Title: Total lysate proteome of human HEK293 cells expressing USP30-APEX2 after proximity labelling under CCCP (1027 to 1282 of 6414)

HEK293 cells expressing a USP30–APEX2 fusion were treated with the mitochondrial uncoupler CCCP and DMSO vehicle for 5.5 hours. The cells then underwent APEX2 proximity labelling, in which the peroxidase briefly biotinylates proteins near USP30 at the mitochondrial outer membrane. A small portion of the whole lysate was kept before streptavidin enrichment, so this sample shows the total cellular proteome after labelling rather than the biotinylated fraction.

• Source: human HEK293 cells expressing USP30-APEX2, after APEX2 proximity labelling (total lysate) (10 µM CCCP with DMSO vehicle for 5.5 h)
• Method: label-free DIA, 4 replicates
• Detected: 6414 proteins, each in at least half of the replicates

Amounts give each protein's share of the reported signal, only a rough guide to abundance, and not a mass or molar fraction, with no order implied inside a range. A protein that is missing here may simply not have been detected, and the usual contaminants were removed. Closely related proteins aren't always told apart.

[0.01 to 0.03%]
symbol,protein_id,name
ACADM,P11310,"Medium-chain specific acyl-CoA dehydrogenase, mitochondrial"
ACSL3,O95573,Fatty acid CoA ligase Acsl3
ACTL6A,O96019,Actin-like protein 6A
ACTN1,P12814,Alpha-actinin-1
ADAR,P55265,Double-stranded RNA-specific adenosine deaminase
ADISSP,Q9GZN8,Adipose-secreted signaling protein
ADNP,Q9H2P0,Activity-dependent neuroprotector homeobox protein
ALDH1A2,O94788,Retinal dehydrogenase 2
AP2S1,P53680,AP-2 complex subunit sigma
AQR,O60306,RNA helicase aquarius
ARPC2,O15144,Actin-related protein 2/3 complex subunit 2
ARPC3,O15145,Actin-related protein 2/3 complex subunit 3
ATG9A,Q7Z3C6,Autophagy-related protein 9A
ATP6V0D1,P61421,V-type proton ATPase subunit d 1
ATP6V1B2,P21281,"V-type proton ATPase subunit B, brain isoform"
ATP6V1E1,P36543,V-type proton ATPase subunit E 1
ATP6V1F,Q16864,V-type proton ATPase subunit F
BAG2,O95816,BAG family molecular chaperone regulator 2
BAX,Q07812,Apoptosis regulator BAX
BLVRB,P30043,Flavin reductase (NADPH)
BRIX1,Q8TDN6,Ribosome biogenesis protein BRX1 homolog
CA2,P00918,Carbonic anhydrase 2
CAPNS1,P04632,Calpain small subunit 1
CAPZA2,P47755,F-actin-capping protein subunit alpha-2
CBX5,P45973,Chromobox protein homolog 5
CCAR1,Q8IX12,Cell division cycle and apoptosis regulator protein 1
CCDC33,Q8N5R6,Coiled-coil domain-containing protein 33
CDK5,Q00535,Cyclin-dependent kinase 5
CFL2,Q9Y281,Cofilin-2
CHLSN,Q9BRJ6,Protein cholesin
CKAP5,Q14008,Cytoskeleton-associated protein 5
CLIC4,Q9Y696,Chloride intracellular channel protein 4
CLTB,P09497,Clathrin light chain B
COPB1,P53618,Coatomer subunit beta
COPG1,Q9Y678,Coatomer subunit gamma-1
COPS4,Q9BT78,COP9 signalosome complex subunit 4
COPS6,Q7L5N1,COP9 signalosome complex subunit 6
CPNE1,Q99829,Copine-1
CPSF7,Q8N684,Cleavage and polyadenylation specificity factor subunit 7
CPVL,Q9H3G5,Probable serine carboxypeptidase CPVL
CSK,P41240,Tyrosine-protein kinase CSK
CSTB,P04080,Cystatin-B
CTBP1,Q13363,C-terminal-binding protein 1
CTNNA1,P35221,Catenin alpha-1
CUL1,Q13616,Cullin-1
CYB5A,P00167,Cytochrome b5
DBN1,Q16643,Drebrin
DCAF7,P61962,DDB1- and CUL4-associated factor 7
DDI2,Q5TDH0,Protein DDI1 homolog 2
DDX18,Q9NVP1,ATP-dependent RNA helicase DDX18
DDX42,Q86XP3,ATP-dependent RNA helicase DDX42
DHFR,P00374,Dihydrofolate reductase
DHX30,Q7L2E3,ATP-dependent RNA helicase DHX30
DNAAF5,Q86Y56,Dynein axonemal assembly factor 5
DNAJB11,Q9UBS4,DnaJ homolog subfamily B member 11
DNM2,P50570,Dynamin-2
DNMT1,P26358,DNA (cytosine-5)-methyltransferase 1
DPP3,Q9NY33,Dipeptidyl peptidase 3
DR1,Q01658,Protein Dr1
DTYMK,P23919,Thymidylate kinase
DYNLRB1,Q9NP97,Dynein light chain roadblock-type 1
ECI1,P42126,"Enoyl-CoA delta isomerase 1, mitochondrial"
ECPAS,Q5VYK3,Proteasome adapter and scaffold protein ECM29
EDC4,Q6P2E9,Enhancer of mRNA-decapping protein 4
EEF1E1,O43324,Eukaryotic translation elongation factor 1 epsilon-1
EFHD2,Q96C19,EF-hand domain-containing protein D2
EIF4E,P06730,Eukaryotic translation initiation factor 4E
EIF4G2,P78344,Eukaryotic translation initiation factor 4 gamma 2
ELOC,Q15369,Elongin-C
ELP1,O95163,Elongator complex protein 1
ENAH,Q8N8S7,Protein enabled homolog
ENOPH1,Q9UHY7,Enolase-phosphatase E1
ERO1A,Q96HE7,ERO1-like protein alpha
ERP44,Q9BS26,Endoplasmic reticulum resident protein 44
EXOSC6,Q5RKV6,Exosome complex component MTR3
FAF2,Q96CS3,FAS-associated factor 2
FAM50A,Q14320,Protein FAM50A
FAM98B,Q52LJ0,Protein FAM98B
FDXR,P22570,"NADPH:adrenodoxin oxidoreductase, mitochondrial"
FHL1,Q13642,Four and a half LIM domains protein 1
FXR2,P51116,RNA-binding protein FXR2
G3BP2,Q9UN86,Ras GTPase-activating protein-binding protein 2
GALK1,P51570,Galactokinase
GARS1,P41250,Glycine--tRNA ligase
GHITM,Q9H3K2,Growth hormone-inducible transmembrane protein
GLS,O94925,"Glutaminase kidney isoform, mitochondrial"
GLYR1,Q49A26,Cytokine-like nuclear factor N-PAC
GORASP2,Q9H8Y8,Golgi reassembly-stacking protein 2
GPS1,Q13098,COP9 signalosome complex subunit 1
GRPEL1,Q9HAV7,"GrpE protein homolog 1, mitochondrial"
GRSF1,Q12849,G-rich sequence factor 1
GSR,P00390,"Glutathione reductase, mitochondrial"
GTPBP4,Q9BZE4,GTP-binding protein 4
GYG1,P46976,Glycogenin-1
HAGH,Q16775,"Hydroxyacylglutathione hydrolase, mitochondrial"
HDAC1,Q13547,Histone deacetylase 1
HEXB,P07686,Beta-hexosaminidase subunit beta
HMGCS1,Q01581,"Hydroxymethylglutaryl-CoA synthase, cytoplasmic"
HSPA4L,O95757,Heat shock 70 kDa protein 4L
HSPBP1,Q9NZL4,Hsp70-binding protein 1
IDH3B,O43837,"Isocitrate dehydrogenase [NAD] subunit beta, mitochondrial"
IFNGR2,P38484,Interferon gamma receptor 2
IGF2BP3,O00425,Insulin-like growth factor 2 mRNA-binding protein 3
ITGB1,P05556,Integrin beta-1
KARS1,Q15046,Lysine--tRNA ligase
KPNA6,O60684,Importin subunit alpha-7
LAMP1,P11279,Lysosome-associated membrane glycoprotein 1
LARP4B,Q92615,La-related protein 4B
LIN7C,Q9NUP9,Protein lin-7 homolog C
LMF2,Q9BU23,Lipase maturation factor 2
LSM6,P62312,U6 snRNA-associated Sm-like protein LSm6
LSM7,Q9UK45,U6 snRNA-associated Sm-like protein LSm7
LTV1,Q96GA3,Protein LTV1 homolog
LUC7L3,O95232,Luc7-like protein 3
MAD2L1,Q13257,Mitotic spindle assembly checkpoint protein MAD2A
MAGED2,Q9UNF1,Melanoma-associated antigen D2
MANF,P55145,Mesencephalic astrocyte-derived neurotrophic factor
MAP7,Q14244,Ensconsin
ME2,P23368,"NAD-dependent malic enzyme, mitochondrial"
METAP2,P50579,Methionine aminopeptidase 2
MKI67,P46013,Proliferation marker protein Ki-67
MMS19,Q96T76,MMS19 nucleotide excision repair protein homolog
MRI1,Q9BV20,Methylthioribose-1-phosphate isomerase
MSH6,P52701,DNA mismatch repair protein Msh6
MTHFD2,P13995,"Bifunctional methylenetetrahydrofolate dehydrogenase/cyclohydrolase, mitochondrial"
MTREX,P42285,Exosome RNA helicase MTR4
NAA50,Q9GZZ1,N-alpha-acetyltransferase 50
NAE1,Q13564,NEDD8-activating enzyme E1 regulatory subunit
NCBP1,Q09161,Nuclear cap-binding protein subunit 1
NDRG3,Q9UGV2,Protein NDRG3
NDUFA13,Q9P0J0,NADH dehydrogenase [ubiquinone] 1 alpha subcomplex subunit 13
NDUFA5,Q16718,NADH dehydrogenase [ubiquinone] 1 alpha subcomplex subunit 5
NDUFAF2,Q8N183,NADH dehydrogenase [ubiquinone] 1 alpha subcomplex assembly factor 2
NDUFB4,O95168,NADH dehydrogenase [ubiquinone] 1 beta subcomplex subunit 4
NDUFS1,P28331,"NADH-ubiquinone oxidoreductase 75 kDa subunit, mitochondrial"
NDUFS3,O75489,"NADH dehydrogenase [ubiquinone] iron-sulfur protein 3, mitochondrial"
NDUFS8,O00217,"NADH dehydrogenase [ubiquinone] iron-sulfur protein 8, mitochondrial"
NIPSNAP2,O75323,Protein NipSnap homolog 2
NNT,Q13423,"NAD(P) transhydrogenase, mitochondrial"
NOLC1,Q14978,Nucleolar and coiled-body phosphoprotein 1
NOP56,O00567,Nucleolar protein 56
NOP58,Q9Y2X3,Nucleolar protein 58
NPM3,O75607,Nucleoplasmin-3
NRAS,P01111,GTPase NRas
NSDHL,Q15738,"Sterol-4-alpha-carboxylate 3-dehydrogenase, decarboxylating"
NSF,P46459,Vesicle-fusing ATPase
NSFL1C,Q9UNZ2,NSFL1 cofactor p47
NT5DC2,Q9H857,5'-nucleotidase domain-containing protein 2
NUBP1,P53384,Cytosolic Fe-S cluster assembly factor NUBP1
NUP98,P52948,Nuclear pore complex protein Nup98-Nup96
NXF1,Q9UBU9,Nuclear RNA export factor 1
OCIAD1,Q9NX40,OCIA domain-containing protein 1
OXSR1,O95747,Serine/threonine-protein kinase OSR1
P3H1,Q32P28,Prolyl 3-hydroxylase 1
PACSIN2,Q9UNF0,Protein kinase C and casein kinase substrate in neurons protein 2
PAIP1,Q9H074,Polyadenylate-binding protein-interacting protein 1
PAK2,Q13177,Serine/threonine-protein kinase PAK 2
PBDC1,Q9BVG4,Protein PBDC1
PBK,Q96KB5,Lymphokine-activated killer T-cell-originated protein kinase
PDAP1,Q13442,28 kDa heat- and acid-stable phosphoprotein
PDCD10,Q9BUL8,Programmed cell death protein 10
PDCD6,O75340,Programmed cell death protein 6
PES1,O00541,Pescadillo homolog
PHF5A,Q7RTV0,PHD finger-like domain-containing protein 5A
PHF6,Q8IWS0,PHD finger protein 6
PIAS4,Q8N2W9,E3 SUMO-protein ligase PIAS4
PITRM1,Q5JRX3,"Presequence protease, mitochondrial"
PM20D2,Q8IYS1,Xaa-Arg dipeptidase
PNN,Q9H307,Pinin
PNPT1,Q8TCS8,"Polyribonucleotide nucleotidyltransferase 1, mitochondrial"
PPIE,Q9UNP9,Peptidyl-prolyl cis-trans isomerase E
PPP2R2A,P63151,Serine/threonine-protein phosphatase 2A 55 kDa regulatory subunit B alpha isoform
PRKAR2A,P13861,cAMP-dependent protein kinase type II-alpha regulatory subunit
PRPF31,Q8WWY3,U4/U6 small nuclear ribonucleoprotein Prp31
PRPF4,O43172,U4/U6 small nuclear ribonucleoprotein Prp4
PRRC2C,Q9Y520,Protein PRRC2C
PSMD4,P55036,26S proteasome non-ATPase regulatory subunit 4
PSPC1,Q8WXF1,Paraspeckle component 1
PTPA,Q15257,Serine/threonine-protein phosphatase 2A activator
PTPN11,Q06124,Tyrosine-protein phosphatase non-receptor type 11
PWP1,Q13610,Periodic tryptophan protein 1 homolog
RAB10,P61026,Ras-related protein Rab-10
RAB14,P61106,Ras-related protein Rab-14
RAB18,Q9NP72,Ras-related protein Rab-18
RAB21,Q9UL25,Ras-related protein Rab-21
RAB2A,P61019,Ras-related protein Rab-2A
RAB5B,P61020,Ras-related protein Rab-5B
RAD50,Q92878,DNA repair protein RAD50
RBM17,Q96I25,Splicing factor 45
RBM25,P49756,RNA-binding protein 25
REEP5,Q00765,Receptor expression-enhancing protein 5
REV1,Q9UBZ9,DNA repair protein REV1
RFC2,P35250,Replication factor C subunit 2
RO60,P10155,RNA-binding protein RO60
RPA1,P27694,Replication protein A 70 kDa DNA-binding subunit
RPL37,P61927,Large ribosomal subunit protein eL37
RRS1,Q15050,Ribosome biogenesis regulatory protein homolog
SEC22B,O75396,Vesicle-trafficking protein SEC22b
SEC31A,O94979,Protein transport protein Sec31A
SEPHS1,P49903,"Selenide, water dikinase 1"
SEPTIN11,Q9NVA2,Septin-11
SFXN3,Q9BWM7,Sideroflexin-3
SKIC8,Q9GZS3,Superkiller complex protein 8
SLC12A7,Q9Y666,Solute carrier family 12 member 7
SNX12,Q9UMY4,Sorting nexin-12
SNX2,O60749,Sorting nexin-2
SNX3,O60493,Sorting nexin-3
SPAG9,O60271,C-Jun-amino-terminal kinase-interacting protein 4
SPCS3,P61009,Signal peptidase complex subunit 3
SRP54,P61011,Signal recognition particle subunit SRP54
SRP72,O76094,Signal recognition particle subunit SRP72
SRPK1,Q96SB4,SRSF protein kinase 1
SRSF5,Q13243,Serine/arginine-rich splicing factor 5
STOML2,Q9UJZ1,"Stomatin-like protein 2, mitochondrial"
STX7,O15400,Syntaxin-7
SUGT1,Q9Y2Z0,Protein SGT1 homolog
SULT1A1,P50225,Sulfotransferase 1A1
TBCE,Q15813,Tubulin-specific chaperone E
TECR,Q9NZ01,Very-long-chain enoyl-CoA reductase
THOC2,Q8NI27,THO complex subunit 2
TIMM44,O43615,Mitochondrial import inner membrane translocase subunit TIM44
TMCO1,Q9UM00,Calcium load-activated calcium channel
TMEM33,P57088,Transmembrane protein 33
TOMM20,Q15388,Mitochondrial import receptor subunit TOM20 homolog
TOMM34,Q15785,Mitochondrial import receptor subunit TOM34
TOMM40,O96008,Mitochondrial import receptor subunit TOM40 homolog
TPD52L2,O43399,Tumor protein D54
TPM1,P09493,Tropomyosin alpha-1 chain
TRIP13,Q15645,Pachytene checkpoint protein 2 homolog
TRIQK,Q629K1,Triple QxxK/R motif-containing protein
TSFM,P43897,"Elongation factor Ts, mitochondrial"
TSR1,Q2NL82,Pre-rRNA-processing protein TSR1 homolog
TTC1,Q99614,Tetratricopeptide repeat protein 1
TXLNA,P40222,Alpha-taxilin
TXLNG,Q9NUQ3,Gamma-taxilin
UBAP2L,Q14157,Ubiquitin-associated protein 2-like
UBL5,Q9BZL1,Ubiquitin-like protein 5
UBXN1,Q04323,UBX domain-containing protein 1
UFD1,Q92890,Ubiquitin recognition factor in ER-associated degradation protein 1
UGP2,Q16851,UTP--glucose-1-phosphate uridylyltransferase
UQCRC2,P22695,"Cytochrome b-c1 complex subunit 2, mitochondrial"
UQCRFS1,P47985,"Cytochrome b-c1 complex subunit Rieske, mitochondrial"
USP39,Q53GS9,Ubiquitin carboxyl-terminal hydrolase 39
USP7,Q93009,Ubiquitin carboxyl-terminal hydrolase 7
USP9X,Q93008,Ubiquitin carboxyl-terminal hydrolase 9X
VBP1,P61758,Prefoldin subunit 3
WARS1,P23381,"Tryptophan--tRNA ligase, cytoplasmic"
WDR18,Q9BV38,WD repeat-containing protein 18
WDR55,Q9H6Y2,WD repeat-containing protein 55
WDR82,Q6UXN9,WD repeat-containing protein 82
XPO5,Q9HAV4,Exportin-5
XPOT,O43592,Exportin-T
XRN2,Q9H0D6,5'-3' exoribonuclease 2
YEATS2,Q9ULM3,YEATS domain-containing protein 2
ZC3H15,Q8WU90,Zinc finger CCCH domain-containing protein 15
ZRANB2,O95218,Zinc finger Ran-binding domain-containing protein 2